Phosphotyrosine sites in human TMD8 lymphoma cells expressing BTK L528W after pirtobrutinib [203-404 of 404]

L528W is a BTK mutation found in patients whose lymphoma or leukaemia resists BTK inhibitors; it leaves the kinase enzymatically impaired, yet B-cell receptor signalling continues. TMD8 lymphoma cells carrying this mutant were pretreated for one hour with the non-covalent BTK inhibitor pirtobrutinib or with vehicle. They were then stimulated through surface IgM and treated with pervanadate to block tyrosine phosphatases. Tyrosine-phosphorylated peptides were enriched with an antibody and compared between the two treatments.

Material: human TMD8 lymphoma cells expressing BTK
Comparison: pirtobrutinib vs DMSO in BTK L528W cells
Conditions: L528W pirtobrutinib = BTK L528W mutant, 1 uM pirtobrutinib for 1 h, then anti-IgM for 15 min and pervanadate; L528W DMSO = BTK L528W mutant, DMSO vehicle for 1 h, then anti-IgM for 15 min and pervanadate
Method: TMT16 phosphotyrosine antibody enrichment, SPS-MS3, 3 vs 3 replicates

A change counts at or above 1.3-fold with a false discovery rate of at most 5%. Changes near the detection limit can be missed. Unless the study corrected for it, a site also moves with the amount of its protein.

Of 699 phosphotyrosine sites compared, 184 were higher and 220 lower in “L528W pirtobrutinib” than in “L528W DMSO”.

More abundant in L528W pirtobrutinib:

| symbol | residue | protein id | fold change | consistent replicates |
| --- | --- | --- | --- | --- |
| LSP1 | Y125 | P33241 | 1.5-fold | 3/3 |
| ANKS1A | Y834 | Q92625 | 1.5-fold | 3/3 |
| NAE1 | Y226 | Q13564 | 1.5-fold | 3/3 |
| CBL | Y552 | P22681 | 1.5-fold | 3/3 |
| STK4 | Y433 | Q13043 | 1.5-fold | 3/3 |
| LAMP1 | Y414 | P11279 | 1.5-fold | 3/3 |
| PTPN11 | Y542 | Q06124 | 1.5-fold | 3/3 |
| TTLL12 | Y508 | Q14166 | 1.5-fold | 3/3 |
| EPHA4 | Y602 | P54764 | 1.5-fold | 3/3 |
| COTL1 | Y137 | Q14019 | 1.5-fold | 3/3 |
| SEPTIN7 | Y319 | Q16181 | 1.5-fold | 3/3 |
| USP22 | Y524 | Q9UPT9 | 1.5-fold | 3/3 |
| SLC2A13 | Y11 | Q96QE2 | 1.5-fold | 3/3 |
| DENND4C | Y1447 | Q5VZ89 | 1.5-fold | 3/3 |
| RABGAP1L | Y455 | Q5R372 | 1.5-fold | 3/3 |
| PAG1 | Y163 | Q9NWQ8 | 1.5-fold | 3/3 |
| CENPF | Y1848 | P49454 | 1.5-fold | 3/3 |
| SYK | Y526 | P43405 | 1.5-fold | 3/3 |
| IRF4 | Y62 | Q15306 | 1.5-fold | 3/3 |
| ITSN2 | Y968 | Q9NZM3 | 1.5-fold | 3/3 |
| TRA2A | Y264 | Q13595 | 1.5-fold | 3/3 |
| PLEKHA7 | Y665 | Q6IQ23 | 1.5-fold | 3/3 |
| LCP1 | Y124 | P13796 | 1.5-fold | 3/3 |
| SWAP70 | Y517 | Q9UH65 | 1.4-fold | 3/3 |
| BTK | Y392 | Q06187 | 1.4-fold | 3/3 |
| TOM1 | Y386 | O60784 | 1.4-fold | 3/3 |
| TOP1 | Y125 | P11387 | 1.4-fold | 3/3 |
| RPTOR | Y692 | Q8N122 | 1.4-fold | 3/3 |
| MATR3 | Y250 | P43243 | 1.4-fold | 3/3 |
| CATSPERG | Y507 | Q6ZRH7 | 1.4-fold | 3/3 |
| TRAF4 | Y63 | Q9BUZ4 | 1.4-fold | 3/3 |
| LTV1 | Y301 | Q96GA3 | 1.4-fold | 3/3 |
| PRAG1 | Y413 | Q86YV5 | 1.4-fold | 3/3 |
| NEK9 | Y845 | Q8TD19 | 1.4-fold | 3/3 |
| PAK2 | Y130 | Q13177 | 1.4-fold | 3/3 |
| CSK | Y184 | P41240 | 1.4-fold | 3/3 |
| EEF1B2 | Y182 | P24534 | 1.4-fold | 3/3 |
| LYN/HCK | Y397 | P07948 | 1.4-fold | 3/3 |
| NUP160 | Y1419 | Q12769 | 1.4-fold | 3/3 |
| AHNAK | Y964 | Q09666 | 1.4-fold | 3/3 |
| ZC3HAV1 | Y77 | Q7Z2W4 | 1.4-fold | 3/3 |
| FLII | Y946 | Q13045 | 1.4-fold | 3/3 |
| MALT1 | Y470 | Q9UDY8 | 1.4-fold | 3/3 |
| IK | Y114 | Q13123 | 1.4-fold | 3/3 |
| EIF4B | Y211 | P23588 | 1.4-fold | 3/3 |
| ARHGAP35 | Y1105 | Q9NRY4 | 1.4-fold | 3/3 |
| SLC2A5 | Y485 | P22732 | 1.4-fold | 3/3 |
| HNRNPR | Y434 | O43390 | 1.4-fold | 3/3 |
| ACSL4 | Y582 | O60488 | 1.4-fold | 3/3 |
| FXR2 | Y614 | P51116 | 1.4-fold | 3/3 |
| PEAK1 | Y531 | Q9H792 | 1.4-fold | 3/3 |
| FER | Y714 | P16591 | 1.4-fold | 3/3 |
| PTPN11 | Y66 | Q06124 | 1.4-fold | 3/3 |
| MAP1B | Y1955 | P46821 | 1.4-fold | 3/3 |
| LARP1 | Y699 | Q6PKG0 | 1.4-fold | 3/3 |
| SON | Y1790 | P18583 | 1.4-fold | 3/3 |
| TTYH2 | Y494 | Q9BSA4 | 1.4-fold | 3/3 |
| IKZF3 | Y93 | Q9UKT9 | 1.4-fold | 3/3 |
| FRYL | Y93 | O94915 | 1.4-fold | 3/3 |
| KLC2 | Y434 | Q9H0B6 | 1.4-fold | 3/3 |
| LARP1B | Y172 | Q659C4 | 1.4-fold | 3/3 |
| HERC1 | Y2688 | Q15751 | 1.4-fold | 3/3 |
| TTK | Y811 | P33981 | 1.4-fold | 3/3 |
| AHNAK | Y1469 | Q09666 | 1.4-fold | 3/3 |
| MAP1B | Y1972 | P46821 | 1.4-fold | 3/3 |
| LARP4 | Y68 | Q71RC2 | 1.4-fold | 3/3 |
| ARAP2 | Y473 | Q8WZ64 | 1.4-fold | 3/3 |
| TYK2 | Y292 | P29597 | 1.3-fold | 3/3 |
| MAPKAPK2 | Y367 | P49137 | 1.3-fold | 3/3 |
| PTTG1 | Y111 | O95997 | 1.3-fold | 3/3 |
| USP24 | Y2024 | Q9UPU5 | 1.3-fold | 3/3 |
| STRIP1 | Y373 | Q5VSL9 | 1.3-fold | 3/3 |
| AHNAK | Y836 | Q09666 | 1.3-fold | 3/3 |
| HSP90AA1 | Y627 | P07900 | 1.3-fold | 3/3 |
| ARHGAP25 | Y167 | P42331 | 1.3-fold | 3/3 |
| IQGAP1 | Y172 | P46940 | 1.3-fold | 3/3 |
| DNAJC2 | Y548 | Q99543 | 1.3-fold | 3/3 |
| MYO1E | Y9 | Q12965 | 1.3-fold | 3/3 |
| WAS | Y291 | P42768 | 1.3-fold | 3/3 |
| AHNAK | Y715 | Q09666 | 1.3-fold | 3/3 |
| ATXN2L | Y277 | Q8WWM7 | 1.3-fold | 3/3 |
| DCTN4 | Y173 | Q9UJW0 | 1.3-fold | 3/3 |
| MYCBP2 | Y3484 | O75592 | 1.3-fold | 3/3 |
| TP53BP2 | Y791 | Q13625 | 1.3-fold | 3/3 |

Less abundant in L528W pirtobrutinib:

| gene name | site | accession | fold change | consistent replicates |
| --- | --- | --- | --- | --- |
| CSDE1 | Y597 | O75534 | 2.1-fold | 3/3 |
| HSP90AB1 | Y596 | P08238 | 2.1-fold | 3/3 |
| CEP170 | Y963 | Q5SW79 | 2.1-fold | 3/3 |
| MIA2 | Y1127 | Q96PC5 | 2.1-fold | 3/3 |
| PTOV1 | Y286 | Q86YD1 | 2.1-fold | 3/3 |
| FAM120A | Y1020 | Q9NZB2 | 2.1-fold | 2/2 |
| PUM2 | Y662 | Q8TB72 | 2.1-fold | 3/3 |
| ERCC6L | Y696 | Q2NKX8 | 2.1-fold | 3/3 |
| PLCG2 | Y1245 | P16885 | 2-fold | 3/3 |
| RPS8 | Y117 | P62241 | 2-fold | 3/3 |
| GOLGA2 | Y174 | Q08379 | 2-fold | 3/3 |
| LPP | Y300 | Q93052 | 2-fold | 3/3 |
| CFAP20 | Y184 | Q9Y6A4 | 2-fold | 3/3 |
| NPM1 | Y271 | P06748 | 2-fold | 3/3 |
| SEC16A | Y1291 | O15027 | 2-fold | 3/3 |
| RPS2 | Y266 | P15880 | 2-fold | 3/3 |
| UBA1 | Y60 | P22314 | 2-fold | 3/3 |
| CALM3 | Y100 | P0DP25 | 2-fold | 3/3 |
| SGTA | Y127 | O43765 | 2-fold | 3/3 |
| CARHSP1 | Y63 | Q9Y2V2 | 2-fold | 3/3 |
| PPP1R12A | Y549 | O14974 | 2-fold | 3/3 |
| SNRNP70 | Y136 | P08621 | 2-fold | 2/2 |
| TRAPPC8 | Y248 | Q9Y2L5 | 1.9-fold | 3/3 |
| TNS3 | Y855 | Q68CZ2 | 1.9-fold | 3/3 |
| PFAS | Y538 | O15067 | 1.9-fold | 3/3 |
| DNAJC7 | Y38 | Q99615 | 1.9-fold | 3/3 |
| BANK1 | Y630 | Q8NDB2 | 1.9-fold | 3/3 |
| SMARCA5 | Y742 | O60264 | 1.9-fold | 3/3 |
| DUSP3 | Y38 | P51452 | 1.9-fold | 3/3 |
| TUBA1B/TUBA1C | Y103 | P68363 | 1.9-fold | 3/3 |
| PLEC | Y4615 | Q15149 | 1.9-fold | 3/3 |
| HNRNPA1 | Y366 | P09651 | 1.9-fold | 3/3 |
| GEMIN8 | Y179 | Q9NWZ8 | 1.9-fold | 3/3 |
| HDLBP | Y582 | Q00341 | 1.8-fold | 3/3 |
| SUGT1 | Y95 | Q9Y2Z0 | 1.8-fold | 3/3 |
| LIMD1 | Y21 | Q9UGP4 | 1.8-fold | 3/3 |
| EFHD2 | Y83 | Q96C19 | 1.8-fold | 3/3 |
| PSMC1 | Y439 | P62191 | 1.8-fold | 3/3 |
| RPS14 | Y72 | P62263 | 1.8-fold | 3/3 |
| TAB1 | Y394 | Q15750 | 1.8-fold | 3/3 |
| MAP1A | Y1555 | P78559 | 1.8-fold | 3/3 |
| BTK | Y461 | Q06187 | 1.8-fold | 3/3 |
| RB1 | Y805 | P06400 | 1.8-fold | 3/3 |
| TARS1 | Y298 | P26639 | 1.8-fold | 3/3 |
| NUP62 | Y422 | P37198 | 1.8-fold | 3/3 |
| PPP2R5D | Y580 | Q14738 | 1.8-fold | 3/3 |
| HELZ | Y1326 | P42694 | 1.7-fold | 3/3 |
| MYOM1 | Y397 | P52179 | 1.7-fold | 3/3 |
| SFPQ | Y624 | P23246 | 1.7-fold | 3/3 |
| OTUD6B | Y272 | Q8N6M0 | 1.7-fold | 3/3 |
| HNRNPM | Y681 | P52272 | 1.7-fold | 3/3 |
| TUT7 | Y77 | Q5VYS8 | 1.7-fold | 3/3 |
| SIT1 | Y148 | Q9Y3P8 | 1.7-fold | 3/3 |
| PIH1D1 | Y194 | Q9NWS0 | 1.7-fold | 2/2 |
| TMOD3 | Y72 | Q9NYL9 | 1.7-fold | 3/3 |
| PRAG1 | Y132 | Q86YV5 | 1.7-fold | 3/3 |
| UBR4 | Y4096 | Q5T4S7 | 1.7-fold | 3/3 |
| MYO1E | Y971 | Q12965 | 1.7-fold | 3/3 |
| PKM | Y148 | P14618 | 1.7-fold | 3/3 |
| DPYSL2 | Y499 | Q16555 | 1.7-fold | 3/3 |
| PARD3 | Y489 | Q8TEW0 | 1.7-fold | 3/3 |
| MKI67 | Y1552 | P46013 | 1.7-fold | 3/3 |
| VIM | Y291 | P08670 | 1.6-fold | 3/3 |
| ATF7IP | Y898 | Q6VMQ6 | 1.6-fold | 3/3 |
| IKZF1 | Y413 | Q13422 | 1.6-fold | 3/3 |
| MYH10 | Y22 | P35580 | 1.6-fold | 3/3 |
| CDV3 | Y244 | Q9UKY7 | 1.6-fold | 3/3 |
| DVL2 | Y27 | O14641 | 1.6-fold | 3/3 |
| KIAA1217 | Y387 | Q5T5P2 | 1.6-fold | 3/3 |
| NFKB2 | Y868 | Q00653 | 1.6-fold | 3/3 |
| DNAJB4 | Y172 | Q9UDY4 | 1.6-fold | 3/3 |
| PEAK1 | Y880 | Q9H792 | 1.6-fold | 3/3 |
| DHX29 | Y808 | Q7Z478 | 1.6-fold | 3/3 |
| ADI1 | Y132 | Q9BV57 | 1.5-fold | 3/3 |
| PCM1 | Y1757 | Q15154 | 1.5-fold | 3/3 |
| STAU2 | Y502 | Q9NUL3 | 1.5-fold | 3/3 |
| POLR2B | Y845 | P30876 | 1.5-fold | 3/3 |
| MAP7D3 | Y582 | Q8IWC1 | 1.5-fold | 3/3 |
| PMVK | Y68 | Q15126 | 1.5-fold | 3/3 |
| MKI67 | Y340 | P46013 | 1.5-fold | 3/3 |
| KIAA1217 | Y397 | Q5T5P2 | 1.5-fold | 3/3 |
| SLU7 | Y297 | O95391 | 1.5-fold | 3/3 |
| GEMIN4 | Y284 | P57678 | 1.5-fold | 3/3 |
| PYM1 | Y45 | Q9BRP8 | 1.5-fold | 3/3 |
| RAPGEF6 | Y1490 | Q8TEU7 | 1.5-fold | 3/3 |
| PRPF8 | Y2091 | Q6P2Q9 | 1.5-fold | 3/3 |
| HNRNPH1 | Y372 | P31943 | 1.5-fold | 3/3 |
| DDX3X/DDX3Y | Y580 | O00571 | 1.5-fold | 3/3 |
| CAPRIN1 | Y670 | Q14444 | 1.5-fold | 3/3 |
| TPD52 | Y136 | P55327 | 1.5-fold | 3/3 |
| KIF2C | Y223 | Q99661 | 1.5-fold | 3/3 |
| PLCG2 | Y495 | P16885 | 1.5-fold | 3/3 |
| ELAVL1 | Y200 | Q15717 | 1.5-fold | 3/3 |
| CDC123 | Y301 | O75794 | 1.5-fold | 3/3 |
| IQGAP2 | Y630 | Q13576 | 1.4-fold | 3/3 |
| LARP4 | Y441 | Q71RC2 | 1.4-fold | 3/3 |
| SMARCC1 | Y352 | Q92922 | 1.4-fold | 3/3 |
| ZNF766 | Y131 | Q5HY98 | 1.4-fold | 3/3 |
| PSMD11 | Y415 | O00231 | 1.4-fold | 3/3 |
| PLEKHA7 | Y524 | Q6IQ23 | 1.4-fold | 3/3 |
| EXOSC10 | Y718 | Q01780 | 1.4-fold | 3/3 |
| STAMBPL1 | Y238 | Q96FJ0 | 1.4-fold | 3/3 |
| UBR5 | Y1746 | O95071 | 1.4-fold | 3/3 |
| MIA2 | Y1111 | Q96PC5 | 1.4-fold | 3/3 |
| CSDE1 | Y690 | O75534 | 1.4-fold | 3/3 |
| RUVBL2 | Y172 | Q9Y230 | 1.4-fold | 3/3 |
| MELK | Y427 | Q14680 | 1.4-fold | 3/3 |
| CKAP2 | Y599 | Q8WWK9 | 1.4-fold | 3/3 |
| MCM3 | Y188 | P25205 | 1.4-fold | 3/3 |
| DDX20 | Y711 | Q9UHI6 | 1.4-fold | 3/3 |
| CENPF | Y158 | P49454 | 1.4-fold | 3/3 |
| CCDC186 | Y141 | Q7Z3E2 | 1.4-fold | 3/3 |
| THRAP3 | Y328 | Q9Y2W1 | 1.4-fold | 3/3 |
| PRRC2C | Y812 | Q9Y520 | 1.3-fold | 3/3 |
| ANKHD1 | Y1661 | Q8IWZ3 | 1.3-fold | 3/3 |
| PSTPIP2 | Y288 | Q9H939 | 1.3-fold | 3/3 |
| UBAP2 | Y984 | Q5T6F2 | 1.3-fold | 3/3 |
| PLIN3 | Y95 | O60664 | 1.3-fold | 3/3 |